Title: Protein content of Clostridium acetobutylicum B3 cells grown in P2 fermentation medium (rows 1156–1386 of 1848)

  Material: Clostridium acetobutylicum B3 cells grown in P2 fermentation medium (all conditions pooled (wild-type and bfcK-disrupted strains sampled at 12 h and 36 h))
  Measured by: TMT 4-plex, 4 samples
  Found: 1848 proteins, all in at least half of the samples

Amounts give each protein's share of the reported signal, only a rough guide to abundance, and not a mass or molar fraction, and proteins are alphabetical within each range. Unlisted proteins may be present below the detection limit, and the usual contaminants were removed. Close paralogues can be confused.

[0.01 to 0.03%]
Gene name,Description
araN,Sugar-binding periplasmic protein
aroQ,3-dehydroquinate dehydratase
birA,Biotin-(Acetyl-CoA carboxylase)ligase
CA_C0052,Uncharacterized protein
CA_C0145,"N-terminal Zn-ribbon domain and C-terminal MutT domain, YJAD ortholog"
CA_C0148,Predicted enzyme with TIM-barrel fold
CA_C0159,TIGR04076 family protein
CA_C0182,Beta-glucosidase homolog
CA_C0194,Glycosyltransferase involved in cell wall biogenesis
CA_C0212,Biotin-(Acetyl-CoA carboxylase) ligase
CA_C0231,Transcripcional regulator of sugar metabolism
CA_C0272,Amino acid transporter
CA_C0282,Cytosine/guanine deaminase related protein
CA_C0294,Magnesium and cobalt transporter
CA_C0297,Lysine decarboxylase
CA_C0323,Sensory transduction histidine kinase
CA_C0360,"Transcriptional regulator, LacI family (HTH lacI domain), B.subtilis degA ortholog"
CA_C0383,PTS cellobiose-specific component IIA
CA_C0391,Cystathionine beta-lyase
CA_C0416,TPR-repeat-containing protein
CA_C0418,"Predicted phosphatase, HAD family"
CA_C0432,Methyl-accepting chemotaxis protein
CA_C0463,Serine protease Do (Heat-shock protein)
CA_C0477,AP superfamily
CA_C0483,"Conserved membrane protein, possible homolog of CAAX-like membrane endopeptidase"
CA_C0514,"CBS domain, similar to B.subtilis ytoI"
CA_C0523,Uncharacterized RNA methyltransferase CA_C0523
CA_C0552,Uncharacterized protein CA_C0552
CA_C0573,"Uncharacterized protein, homolog YvqG B.subtilis"
CA_C0606,C-terminal region cation efflux system protein CZCD
CA_C0674,"L-serine dehydratase, alpha chain"
CA_C0679,"Unsharacterized protein, BmrU family"
CA_C0693,Transcriptional regulator of the LacI family
CA_C0696,Putative altronate dehydratase
CA_C0708,Putative transcriptional regulator
CA_C0763,"Transcriptional regulator, MarR family"
CA_C0783,Uncharacterized low-complexity protein
CA_C0825,Endoglucanase family 5
CA_C0832,Fusion: transcriptional regulator and conserved domain
CA_C0836,Putative beta-D-galactosidase
CA_C0846,Uncharacterized protein
CA_C0857,Glucan phosphorylase
CA_C0870,Uncharacterized protein
CA_C0872,Xanthine permease
CA_C0908,Dinucleotide-utilizing enzyme involved in molybdopterin and thiamine biosynthesis family 1
CA_C0989,General secretion family related protein
CA_C1000,"Uncharacterized protein, homolog of yhfF B.subtilis"
CA_C1040,Predicted amidohydrolases
CA_C1073,DUF2000 domain-containing protein
CA_C1075,Beta-glucosidase family protein
CA_C1081,"Uncharacterized protein, probably surface-located"
CA_C1090,5-formyltetrahydrofolate cyclo-ligase
CA_C1100,"Secreted protein, similar to catalytic domain of murein transglycosylase"
CA_C1185,Uncharacterized protein
CA_C1255,Uncharacterized conserved protein
CA_C1261,Predicted RNA-binding protein containing KH domain
CA_C1265,"Translation initiation inhibitor, yabJ B.subtilis ortholog"
CA_C1290,"Uncharacterized protein, homolog of YQFC B.subtilis"
CA_C1303,GTP cyclohydrolase 1 type 2 homolog
CA_C1306,Uncharacterized protein
CA_C1334,Fe-S oxidoreductase of MoeA/NarA subfamily
CA_C1366,Predicted membrane protein
CA_C1389,Protein containing ChW-repeats and cell-adhesion domain
CA_C1426,Possible transcriptional regulator from leucine-rich protein (LRPR) family
CA_C1459,"PTS system, fructose(Mannose)-specific IIC"
CA_C1484,Nitroreductase family protein
CA_C1497,"Uncharacterized protein, homolog of YCGL B.subtilis"
CA_C1524,Methyl-accepting chemotaxis-like domain (Chemotaxis sensory transducer)
CA_C1531,Uncharacterized conserved protein
CA_C1537,Uncharacterized conserved protein
CA_C1543,Lactate dehydrogenase
CA_C1551,Nitroreductase family protein
CA_C1553,Membrane associated sensory transduction histidine kinase (With HAMP domain)
CA_C1590,2-oxoglutarate/malate translocator
CA_C1621,Predicted Fe-S oxidoreductase
CA_C1624,DegV domain-containing protein CA_C1624
CA_C1630,Zn-dependent peptidase from MPP family
CA_C1631,Biotin synthase family enzyme
CA_C1639,LXG domain-containing protein
CA_C1657,"Uncharacterized conserved protein, yisX B.subtilis ortholog"
CA_C1675,Predicted transcriptional regulator (HTH winged helix type)
CA_C1680,Putative pre-16S rRNA nuclease
CA_C1699,Purine nucleoside phosphorylase CA_C1699
CA_C1730,Ribulose-phosphate 3-epimerase
CA_C1737,N6-adenine-specific methylase
CA_C1761,Ribosome biogenesis GTPase A
CA_C1806,Riboflavin biosynthesis protein
CA_C1818,"Conserved membrane protein, possible 4-hydroxybenzoate octaprenyltranferase"
CA_C1831,Protein containing Zn-finger domain
CA_C1843,"Predicted transcriptional regulator, YDCN B.subtilis ortholog"
CA_C1851,Pseudouridine synthase
CA_C1943,DUF2321 domain-containing protein
CA_C2005,Siderophore/Surfactin synthetase related protein
CA_C2066,Putative tyrosine recombinase CA_C2066
CA_C2092,"Stage III sporulation protein AB, SpoIIIAB"
CA_C2136,Uncharacterized protein
CA_C2167,Flagellin
CA_C2173,Glycosyltransferase
CA_C2176,Glycosyltransferase domain containing protein
CA_C2194,Predicted nucleoside-diphosphate sugar epimerase
CA_C2202,Uncharacterized conserved protein
CA_C2259,Predicted transcriptional regulator of MarR-family
CA_C2306,RNA polymerase sigma factor
CA_C2342,Predicted membrane protein
CA_C2345,Glycosyltransferase
CA_C2353,Uncharacterized protein
CA_C2385,DUF4364 domain-containing protein
CA_C2424,Predicted phosphoesterase
CA_C2426,Uncharacterized conserved protein
CA_C2431,Alkaline phosphatase superfamily enzyme
CA_C2435,Response regulator (CheY-like domain and HTH-type DNA-binding domain)
CA_C2518,"Extracellular neutral metalloprotease, NPRE (Fragment or C-term. domain)"
CA_C2530,Predicted N-acetyltransferase
CA_C2560,Predicted acetyltransferase
CA_C2620,HD-GYP hydrolase domain containing protein
CA_C2655,"Uncharacterized membrane-associated protein, DedA family"
CA_C2665,dITP/XTP pyrophosphatase
CA_C2677,Lytic murein transglycosylase
CA_C2681,DUF4325 domain-containing protein
CA_C2682,Spore coat protein
CA_C2771,Amino acid transporter
CA_C2774,Methyl-accepting chemotaxis protein with HAMP domain
CA_C2777,Glutaredoxin
CA_C2805,Possible selenocysteine lyase (Aminotransferase of NifS family)
CA_C2826,Intracellular protease/amidase related enzyme (ThiJ family)
CA_C2851,GntR/FadR-family transcriptional regulator fused to conserved membrane protein (YHCF B.subtilis homolog)
CA_C2877,"ABC-type iron (III) transport system, ATPase component"
CA_C2897,"Predicted UDP-glucuronosyltransferase, YPFP B/subtilis ortholog"
CA_C2909,Spore coat protein cotS related (Diverged)
CA_C2917,Acetyl esterase family enzyme
CA_C2957,PTS system IIB component (Galactitol/fructose specific)
CA_C3012,"ATPase component of ABC transporter, with duplicated ATPase domains"
CA_C3061,CPSD/CAPA conserved membrane protein of Rol/Cld family
CA_C3090,"Fumarate hydratase, subunit B (C-terminal domain of FumA E.coli) class I"
CA_C3110,Ribosomal protein L14E (Archaeal/eukaryotic type)
CA_C3167,Uncharacterized conserved protein
CA_C3218,"Periplasmic trypsin-like serine protease (With PDZ domain), HtrA subfamily"
CA_C3231,"Predicted phosphatase, HAD superfamily"
CA_C3263,Uncharacterized protein
CA_C3274,"Possible surface protein, responsible for cell interaction contains cell adhesion domain and ChW-repeats"
CA_C3283,"Transcriptional regulator, MarR/EmrR family"
CA_C3327,"Amino acid ABC-type transporter, ATPase component"
CA_C3332,Predicted amidohydrolase (Dihydroorothase family)
CA_C3373,Pectinesterase
CA_C3374,Predicted acetyltransferase
CA_C3375,Alcohol dehydrogenase
CA_C3405,"ABC-type MDR transporter, ATPase component"
CA_C3417,Flavodoxin
CA_C3420,Low specificity L-threonine aldolase
CA_C3467,"Uncharacterized conserved protein, phnB family"
CA_C3491,"Protein, related to general stress protein 26(GS26) of B.subtilis (Pyridoxinephosphate oxidase family)"
CA_C3530,Uncharacterized protein
CA_C3542,dUTPase
CA_C3558,Probable S-layer protein
CA_C3559,"Uncharacterized conserved membrane protein, YHBJ B.subtilis (Possible permease)ortholog"
CA_C3562,HD superfamily hydrolase
CA_C3639,CRO repressor-like DNA-binding protein
CA_C3643,"Oligopeptide ABC transporter, permease component"
CA_C3654,Heavy-metal binding protein (Similar to N-terminal domain of MerA)
CA_C3660,"Uncharacterized protein, homolog of Desulfovibrio gigas (Gi:6978031)"
CA_C3664,Predicted flavodoxin
CA_C3708,DUF4176 domain-containing protein
CA_C3713,Uncharacterized protein CA_C3713
CA_P0037,"Uncharacterized, ortholog of YgaS gene of B.subtillis"
CA_P0038,"Uncharacterized conserved protein, YCII family"
CA_P0058,Rare lipoprotein A RLPA releated protein
CA_P0069,"Uncharacterized protein, homolog of Streptococcus salivarius (5669858)"
CA_P0124,"Permease, MDR related, probably tetracycline resistance protein"
cbiF,Precorrin-4 methylase cbiF
cbiG,Cobalamin biosynthesis protein CbiG
cheC,Chemotaxis protein CheC
cobC,"Alpha-ribazole-5-phosphate phosphatase, CobC"
cobP,Adenosyl cobinamide kinase/adenosyl cobinamide phosphate
csp,Cold shock protein
ctfB,Acetoacetyl-CoA:acetate/butyrate CoA-transferase beta subunit
deaD,ATP-dependent RNA helicase DbpA
dfx,Desulfoferrodoxin
dnaG,DNA primase
dnaX,DNA polymerase III subunit gamma/tau
dxr,1-deoxy-D-xylulose 5-phosphate reductoisomerase
ecfA2,Energy-coupling factor transporter ATP-binding protein EcfA2
ecfT,Energy-coupling factor transporter transmembrane protein EcfT
flbD,Flagellar protein flbD
gltT,Proton/sodium-glutamate symport protein
hemB,Delta-aminolevulinic acid dehydratase
hfq,RNA-binding protein Hfq
hisB,Imidazoleglycerol-phosphate dehydratase
hisK,Probable histidinol-phosphatase
hprK,HPr kinase/phosphorylase
ldh2,L-lactate dehydrogenase 2
levR,"Possible transcriptional regulator of levanase operon, AAA-ATPase domain (NtrC family), fused to 2 BglG-like domains, ortholog of B.subtilis levR"
lexA,LexA repressor
lisA,Diaminopimelate decarboxylase
malH,Maltose-6'-phosphate glucosidase MalH
mnmE,tRNA modification GTPase MnmE
mrnC,Mini-ribonuclease 3
murA1,UDP-N-acetylglucosamine 1-carboxyvinyltransferase 1
murB,UDP-N-acetylenolpyruvoylglucosamine reductase
natB,"Na+ ABC transporter, NATB"
nrpE,"Extracellular neutral metalloprotease, NPRE"
ntH,Endonuclease III
pagL,Phospho-alpha-glucosidase PagL
PatB,PLP-dependent aminotransferase
pedb,"Pediocin immunity protein, PedB"
pheA,Prephenate dehydrotase (PheA)
phoU,Phosphate-specific transport system accessory protein PhoU homolog
ppiB,Peptidyl-prolyl cis-trans isomerase
psd1,Phosphatidylserine decarboxylase proenzyme 1
pyrF,Orotidine 5'-phosphate decarboxylase
recD,ATP-dependent RecD-like DNA helicase
repA,"Replication protein, repA"
rocB,Arginine degradation protein (Gene rocB)
rodA,Peptidoglycan glycosyltransferase RodA
rpmF,Large ribosomal subunit protein bL32
rpsU,Small ribosomal subunit protein bS21
rsmA,Ribosomal RNA small subunit methyltransferase A
scpB,Segregation and condensation protein B
sepF,Cell division protein SepF
sigG,RNA polymerase sigma-G factor
smc,Chromosome partition protein Smc
speD,S-adenosylmethionine decarboxylase proenzyme
splB,Spore photoproduct lyase
spsE,Sialic acid synthase
thiG,Thiazole synthase
thil,Acetyl coenzyme A acetyltransferase (Thiolase)
tilS,tRNA(Ile)-lysidine synthase
uppP2,Undecaprenyl-diphosphatase 2
uvrA,UvrABC system protein A
xseB,Exodeoxyribonuclease 7 small subunit
xynD,"Beta-xylosidase, family 43 glycosyl hydrolase"
yidC,Membrane protein insertase YidC